**PGLP2 Phosphoglycolate phosphatase 2, Arabidopsis thaliana [Q8GWU0]**

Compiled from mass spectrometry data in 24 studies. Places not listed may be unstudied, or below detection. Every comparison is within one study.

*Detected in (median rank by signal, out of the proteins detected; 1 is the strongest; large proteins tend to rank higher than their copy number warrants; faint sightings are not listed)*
- cultured cells  rank 870 of 3500 (3 studies, 680 to 3000)
- shoot  rank 2100 of 6000 (3 studies, 670 to 2700)
- leaf epidermis  rank 1800 of 3700 (1 study)
- seedling  rank 2200 of 5200 (8 studies, middle half 1500 to 2500)
- leaf  rank 2200 of 4300 (1 study)
- cell suspension culture  rank 2500 of 4800 (1 study)
- whole plant  rank 2600 of 4600 (4 studies, 2400 to 6700)
- root  rank 3200 of 6600 (5 studies, 1600 to 4700)

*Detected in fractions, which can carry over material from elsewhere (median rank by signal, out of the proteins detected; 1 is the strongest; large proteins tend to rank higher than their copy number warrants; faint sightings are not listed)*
- leaf, soluble fraction  rank 56 of 790 (1 study)
- cell suspension culture, soluble fraction  rank 920 of 6000 (1 study)

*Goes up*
- nitrogen starvation vs control with nitrogen, in atg5 knockout, in Arabidopsis thaliana plants: 2× (n=4)